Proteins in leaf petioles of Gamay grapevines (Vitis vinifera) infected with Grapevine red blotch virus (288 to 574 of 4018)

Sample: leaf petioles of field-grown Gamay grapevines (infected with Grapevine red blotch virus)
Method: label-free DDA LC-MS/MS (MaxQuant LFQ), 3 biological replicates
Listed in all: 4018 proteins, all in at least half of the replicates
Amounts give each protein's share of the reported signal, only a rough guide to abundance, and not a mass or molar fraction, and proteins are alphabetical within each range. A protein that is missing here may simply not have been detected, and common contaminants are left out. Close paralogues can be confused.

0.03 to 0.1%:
Gene,Protein
2KGR,Glyoxylate/hydroxypyruvate/pyruvate reductase 2KGR
40N03_150,Pyruvate kinase
ANS,Leucoanthocyanidin dioxygenase
APX,Cytosolic ascorbate peroxidase
ARP1,Auxin-repressed protein
CHI,Chalcone-flavonone isomerase family protein
CHS2,Chalcone synthase
F6HLL9,"glucan endo-1,3-beta-D-glucosidase"
g1,"glucan endo-1,3-beta-D-glucosidase"
Gox,(S)-2-hydroxy-acid oxidase
grip31,Putative ripening-related protein
grip58,Nucleoside phosphorylase domain-containing protein
GST2,Glutathione S-transferase
GSVIVT00034021001,Small ribosomal subunit protein uS2
METK2,S-adenosylmethionine synthase 2
PR-4a,PR-4 type protein
PR1,Uncharacterized protein
psaA,Photosystem I P700 chlorophyll a apoprotein A1
psaB,Photosystem I P700 chlorophyll a apoprotein A2
PsaN,Putative photosystem I reaction center subunit N
Q850K5,Non-specific lipid-transfer protein
ssuB,Uncharacterized protein
TIP2,Aquaporin TIP2
VITISV_001355,AAA+ ATPase domain-containing protein
VITISV_002805,Plastid lipid-associated protein/fibrillin conserved domain-containing protein
VITISV_008875,Coatomer subunit delta
VITISV_011364,40S ribosomal protein S7
VITISV_012500,"1,2-dihydroxy-3-keto-5-methylthiopentene dioxygenase"
VITISV_018882,60S ribosomal protein L13
VITISV_019370,SHSP domain-containing protein
VITISV_021756,PCI domain-containing protein
VITISV_028913,Osmotin-like protein
VITISV_032962,"glucan endo-1,3-beta-D-glucosidase"
VITISV_033286,WIT1/2 N-terminal helical bundle domain-containing protein
VITISV_033715,"Triosephosphate isomerase, cytosolic"
VITISV_035368,Ras-related protein RIC2
VITISV_037578,Uncharacterized protein
VITISV_037838,Uncharacterized protein
VITISV_039022,Peptidase A1 domain-containing protein
VITISV_040294,NADP-dependent oxidoreductase domain-containing protein
VITISV_040452,SKP1-like protein
VITISV_040920,40S ribosomal protein S27
VIT_00s0174g00190,Large ribosomal subunit protein uL18 C-terminal eukaryotes domain-containing protein
VIT_00s0194g00030,Histidine kinase/HSP90-like ATPase domain-containing protein
VIT_00s0227g00110,Glyoxylate/succinic semialdehyde reductase 1
VIT_00s0337g00060,40S ribosomal protein S8
VIT_00s0370g00070,AB hydrolase-1 domain-containing protein
VIT_00s0551g00020,Ribosomal protein L15
VIT_00s0620g00020,Hyaluronan/mRNA-binding protein domain-containing protein
VIT_00s1206g00010,Peptidase A1 domain-containing protein
VIT_00s2851g00010,STI1 domain-containing protein
VIT_01s0010g02030,Knottins-like domain-containing protein
VIT_01s0011g00540,Band 7 domain-containing protein
VIT_01s0011g00560,Plasma membrane-associated cation-binding protein 1
VIT_01s0011g00690,UDP-glucose 6-dehydrogenase
VIT_01s0011g01820,KOW domain-containing protein
VIT_01s0011g02150,Photosystem II stability/assembly factor
VIT_01s0011g03410,Ubiquitin receptor RAD23
VIT_01s0011g04490,ATP synthase subunit beta
VIT_01s0011g05600,Gnk2-homologous domain-containing protein
VIT_01s0011g05860,aspartate-semialdehyde dehydrogenase
VIT_01s0011g06630,Eukaryotic translation initiation factor 3 subunit I
VIT_01s0026g00220,aldehyde dehydrogenase (NAD(+))
VIT_01s0026g01630,2-oxoadipate dioxygenase/decarboxylase
VIT_01s0026g02410,60S ribosomal protein L34
VIT_01s0127g00740,"NADPH-dependent alkenal/one oxidoreductase, chloroplastic"
VIT_01s0150g00190,Uncharacterized protein
VIT_02s0012g01330,Arf-GAP domain-containing protein
VIT_02s0012g01900,NAD(P)-binding domain-containing protein
VIT_02s0025g01500,Nucleoside diphosphate kinase
VIT_02s0025g02780,60S acidic ribosomal protein P1
VIT_02s0025g03600,Glutathione peroxidase
VIT_02s0025g04050,UBX domain-containing protein
VIT_02s0154g00080,Monocopper oxidase-like protein SKU5
VIT_02s0241g00140,Putative serine/threonine kinase
VIT_03s0017g01060,Peptidylprolyl isomerase
VIT_03s0017g01760,"Gamma aminobutyrate transaminase 3, chloroplastic"
VIT_03s0038g02300,Proteasome subunit alpha type
VIT_03s0038g02320,L-ascorbate peroxidase
VIT_03s0038g03120,Isopropylmalate dehydrogenase-like domain-containing protein
VIT_03s0038g04420,J domain-containing protein
VIT_03s0038g04560,40S ribosomal protein S25
VIT_03s0063g00130,40S ribosomal protein S16
VIT_03s0063g02100,Dolichyl-diphosphooligosaccharide--protein glycosyltransferase 48 kDa subunit
VIT_03s0088g00260,Serine carboxypeptidase-like 18
VIT_03s0091g00160,Basic secretory protease
VIT_03s0091g00740,EGF-like calcium-binding domain-containing protein
VIT_03s0091g01290,Glucose acyltransferase 2
VIT_03s0180g00010,Cysteine protease
VIT_03s0180g00260,Enoyl reductase (ER) domain-containing protein
VIT_04s0008g00820,K Homology domain-containing protein
VIT_04s0008g01910,Ferredoxin-like protein
VIT_04s0008g03680,Peptidase S9 prolyl oligopeptidase catalytic domain-containing protein
VIT_04s0008g04690,AAA+ ATPase domain-containing protein
VIT_04s0008g05650,Vesicle-associated membrane protein 711
VIT_04s0008g06040,Aspartate aminotransferase
VIT_04s0008g06870,Putative steroid-binding protein 3
VIT_04s0008g07080,Peptidase A1 domain-containing protein
VIT_04s0008g07400,NAD(P)-binding domain-containing protein
VIT_04s0023g00780,"Membrane-associated 30 kDa protein, chloroplastic"
VIT_04s0023g00820,ER membrane protein complex subunit 10
VIT_04s0023g01650,"Succinate dehydrogenase [ubiquinone] flavoprotein subunit, mitochondrial"
VIT_04s0023g02450,Cysteine protease RD19A
VIT_04s0023g03010,Fructose-bisphosphate aldolase
VIT_04s0023g03120,Histone H3.3
VIT_04s0023g03210,60S ribosomal protein L8
VIT_04s0023g03510,Ferredoxin--NADP reductase
VIT_04s0044g01750,Thioredoxin reductase
VIT_04s0079g00530,Isocitrate dehydrogenase
VIT_04s0079g00600,Glutamate decarboxylase
VIT_05s0020g00720,non-specific serine/threonine protein kinase
VIT_05s0020g02240,At4g15545-like C-terminal domain-containing protein
VIT_05s0020g02540,Dienelactone hydrolase domain-containing protein
VIT_05s0020g02770,DUF3700 domain-containing protein
VIT_05s0020g02850,Type II peroxiredoxin F
VIT_05s0029g00020,60S ribosomal protein L13a-4
VIT_05s0029g00240,Selenium-binding protein 1
VIT_05s0029g00440,RRM domain-containing protein
VIT_05s0049g01310,Large ribosomal subunit protein eL14 domain-containing protein
VIT_05s0049g01790,Large ribosomal subunit protein uL14
VIT_05s0062g00120,40S ribosomal protein S8
VIT_05s0077g02290,60S ribosomal protein L22-2
VIT_05s0094g00780,Cysteine synthase
VIT_05s0094g01550,Guanosine nucleotide diphosphate dissociation inhibitor
VIT_05s0102g00710,fructokinase
VIT_05s0102g01220,60S ribosomal protein L38
VIT_06s0004g00040,Transcription factor Pur-alpha 1
VIT_06s0004g00470,Mitochondrial dicarboxylate/tricarboxylate transporter DTC
VIT_06s0004g02380,NAD-dependent epimerase/dehydratase domain-containing protein
VIT_06s0004g03020,Beta-galactosidase
VIT_06s0004g03250,Thioredoxin domain-containing protein
VIT_06s0004g03770,Embryo-specific protein ATS3A
VIT_06s0004g04340,RRM domain-containing protein
VIT_06s0004g04470,Heat shock cognate 70 kDa protein
VIT_06s0004g04510,Heat shock cognate 70 kDa protein
VIT_06s0004g08220,26S proteasome regulatory subunit 6B homolog
VIT_06s0009g02790,dihydropyrimidinase
VIT_06s0061g00460,Lactoylglutathione lyase
VIT_07s0005g00290,UspA domain-containing protein
VIT_07s0005g00750,Sucrose synthase
VIT_07s0005g00840,Ribosomal protein L19
VIT_07s0005g00880,fumarate hydratase
VIT_07s0005g01220,DnaJ protein ERDJ3B
VIT_07s0005g01330,small monomeric GTPase
VIT_07s0005g02820,Peptidase C1A papain C-terminal domain-containing protein
VIT_07s0005g03640,Dolichyl-diphosphooligosaccharide--protein glycosyltransferase subunit 2
VIT_07s0005g04440,NAD-dependent epimerase/dehydratase domain-containing protein
VIT_07s0005g04750,"Succinate dehydrogenase subunit 6, mitochondrial"
VIT_07s0005g05790,Vesicle-associated membrane protein 726
VIT_07s0005g06290,Cytochrome b5 heme-binding domain-containing protein
VIT_07s0005g06490,60S ribosomal protein L13a-4
VIT_07s0031g00050,Uncharacterized protein
VIT_07s0031g00540,Protein RALF-like 34
VIT_07s0031g02560,RCC1-like domain-containing protein
VIT_07s0104g00410,Dienelactone hydrolase domain-containing protein
VIT_07s0104g00600,Elongation factor Tu
VIT_07s0130g00220,Peroxidase
VIT_07s0141g00520,Carboxypeptidase
VIT_07s0151g00690,Proteasome subunit beta
VIT_07s0151g00870,PHD-type domain-containing protein
VIT_07s0191g00050,Peroxidase
VIT_08s0007g00130,Heat shock cognate 70 kDa protein
VIT_08s0007g00840,"Ribulose bisphosphate carboxylase/oxygenase activase, chloroplastic"
VIT_08s0007g01980,MPN domain-containing protein
VIT_08s0007g03390,"Cell division protein FtsZ-like 2-1, chloroplastic"
VIT_08s0007g03970,Type II peroxiredoxin E
VIT_08s0007g04210,TRASH domain-containing protein
VIT_08s0007g06390,enoyl-[acyl-carrier-protein] reductase (NADH)
VIT_08s0007g06520,Actin-97
VIT_08s0007g08690,HP domain-containing protein
VIT_08s0040g00320,non-reducing end alpha-L-arabinofuranosidase
VIT_08s0040g00410,Proteasome subunit alpha type
VIT_08s0040g01140,Carboxypeptidase
VIT_08s0040g01480,Cell division cycle protein 48-like
VIT_08s0040g01700,Isocitrate dehydrogenase
VIT_08s0040g02130,t-SNARE coiled-coil homology domain-containing protein
VIT_08s0040g02330,Elongation factor 1-alpha
VIT_08s0040g02420,40S ribosomal protein S23
VIT_08s0058g00570,Macrophage migration inhibitory factor-like
VIT_08s0058g01360,EGF-like calcium-binding domain-containing protein
VIT_09s0002g00130,Plasma membrane ATPase
VIT_09s0002g01800,Acetyltransferase component of pyruvate dehydrogenase complex
VIT_09s0002g02140,Transmembrane 9 superfamily member
VIT_09s0002g03200,Complex III subunit II
VIT_09s0002g03250,Profilin
VIT_09s0002g08480,Probable quinone oxidoreductase
VIT_09s0018g01870,D-3-phosphoglycerate dehydrogenase
VIT_09s0054g00010,60S ribosomal protein L7-4
VIT_10s0003g01520,60S ribosomal protein L11
VIT_10s0003g03150,60S ribosomal protein L18a
VIT_10s0003g04180,CSC1-like protein ERD4
VIT_10s0042g00070,Proteasome subunit alpha type
VIT_10s0116g01740,F-ATPase gamma subunit
VIT_11s0016g01340,Stress-response A/B barrel domain-containing protein
VIT_11s0016g02300,Ectonucleotide pyrophosphatase/phosphodiesterase family member 3
VIT_11s0016g02650,60S ribosomal protein L31
VIT_11s0016g03100,"3-hydroxyisobutyrate dehydrogenase-like 1, mitochondrial"
VIT_11s0037g00740,Carboxypeptidase
VIT_11s0037g01130,Tetraspanin-8
VIT_11s0052g00500,Glutaredoxin domain-containing protein
VIT_11s0052g01030,Mitochondrial outer membrane protein porin 6
VIT_11s0052g01710,Xylose isomerase
VIT_12s0028g01260,V-type proton ATPase subunit D
VIT_12s0028g01390,SHSP domain-containing protein
VIT_12s0028g02340,Ketol-acid reductoisomerase
VIT_12s0034g01870,Cupin type-1 domain-containing protein
VIT_12s0035g01140,Uncharacterized protein
VIT_12s0055g01110,"Chlorophyll a-b binding protein, chloroplastic"
VIT_12s0057g01020,FAS1 domain-containing protein
VIT_12s0057g01200,"Acetyl-CoA acetyltransferase, cytosolic 1"
VIT_12s0059g01560,protein disulfide-isomerase
VIT_13s0019g00520,Ras-related protein RABE1c
VIT_13s0019g00550,ADF-H domain-containing protein
VIT_13s0019g00840,UDP-glucuronate decarboxylase
VIT_13s0019g02850,SHSP domain-containing protein
VIT_13s0019g02930,HSP18.1
VIT_13s0019g05130,Carboxypeptidase
VIT_13s0067g00270,60S acidic ribosomal protein P0
VIT_13s0067g00710,Nascent polypeptide-associated complex subunit alpha-like protein
VIT_13s0067g03800,Cytochrome c oxidase subunit 6b-1
VIT_14s0006g03230,14-3-3 protein 4
VIT_14s0060g00120,Germin-like protein 2
VIT_14s0060g00550,ATP citrate synthase
VIT_14s0060g00820,"Chloroplast stem-loop binding protein of 41 kDa b, chloroplastic"
VIT_14s0060g00900,DUF538 domain-containing protein
VIT_14s0066g00220,Elongation factor Tu
VIT_14s0066g01340,Single-stranded DNA binding protein Ssb-like OB fold domain-containing protein
VIT_14s0066g01410,peptidylprolyl isomerase
VIT_14s0066g02130,Thaumatin-like protein
VIT_14s0066g02380,Protein transport protein SEC13-like B
VIT_14s0068g00800,t-SNARE coiled-coil homology domain-containing protein
VIT_14s0068g01110,Alpha-mannosidase
VIT_14s0081g00440,K Homology domain-containing protein
VIT_14s0083g01010,DSBA-like thioredoxin domain-containing protein
VIT_15s0021g00500,Malic enzyme
VIT_15s0045g01310,UMP-CMP kinase
VIT_15s0046g01090,"Rhodanese-like domain-containing protein 4, chloroplastic"
VIT_15s0046g03570,Short-chain dehydrogenase/reductase
VIT_15s0046g03670,Malic enzyme
VIT_15s0048g00370,transketolase
VIT_16s0022g00510,"23.6 kDa heat shock protein, mitochondrial"
VIT_16s0022g02100,Embryo-specific protein ATS3B
VIT_16s0039g01680,phosphoenolpyruvate carboxykinase (ATP)
VIT_16s0039g02180,NADH dehydrogenase [ubiquinone] 1 alpha subcomplex subunit 12
VIT_16s0050g00610,60S ribosomal protein L36
VIT_16s0050g01490,Uncharacterized protein
VIT_16s0098g01200,Probable 6-phosphogluconolactonase
VIT_16s0098g01580,Luminal-binding protein 5
VIT_17s0000g00290,Alpha-mannosidase
VIT_17s0000g00340,"ATP-dependent Clp protease ATP-binding subunit ClpA-like CD4B, chloroplastic"
VIT_17s0000g01520,60S ribosomal protein L17-2
VIT_17s0000g02750,Uncharacterized protein
VIT_17s0000g03280,Non-specific lipid-transfer protein 2
VIT_17s0000g04490,Rhodanese domain-containing protein
VIT_17s0000g04910,beta-aspartyl-peptidase
VIT_17s0000g07260,X8 domain-containing protein
VIT_17s0053g00120,Succinate--CoA ligase
VIT_17s0053g00700,Sucrose synthase
VIT_18s0001g00190,AAA+ ATPase domain-containing protein
VIT_18s0001g01490,Uncharacterized protein
VIT_18s0001g02470,L-ascorbate peroxidase
VIT_18s0001g06840,Peroxidase
VIT_18s0001g07960,Serine hydroxymethyltransferase
VIT_18s0001g08280,K Homology domain-containing protein
VIT_18s0001g09360,Subtilisin-like protease SBT1.7
VIT_18s0001g09400,Cytochrome B5 isoform D
VIT_18s0001g09460,Snakin-1
VIT_18s0001g10040,Leucine-rich repeat-containing N-terminal plant-type domain-containing protein
VIT_18s0001g10170,Polyadenylate-binding protein
VIT_18s0001g10820,26S proteasome non-ATPase regulatory subunit 14-like
VIT_18s0001g12390,"glucan endo-1,3-beta-D-glucosidase"
VIT_18s0001g13250,Thioredoxin
VIT_18s0001g14500,Endoplasmin homolog
VIT_18s0041g01900,Elongation factor 1-gamma
VIT_18s0072g00160,Peroxidase
VIT_18s0072g00970,PDZ domain-containing protein
VIT_18s0089g01230,fructokinase
VIT_18s0117g00150,RRM domain-containing protein
VIT_19s0014g00980,folate gamma-glutamyl hydrolase
VIT_19s0014g01420,14-3-3 domain-containing protein
VIT_19s0014g01570,RRM domain-containing protein
VIT_19s0014g02880,Glycoside hydrolase family 5 domain-containing protein
VIT_19s0014g05020,Histone H2A
VIT_19s0015g00920,Heterogeneous nuclear ribonucleoprotein 27C
VIT_19s0085g00880,Succinate-semialdehyde dehydrogenase
VIT_19s0140g00210,Heme-binding protein 2
WSK_1030,UspA domain-containing protein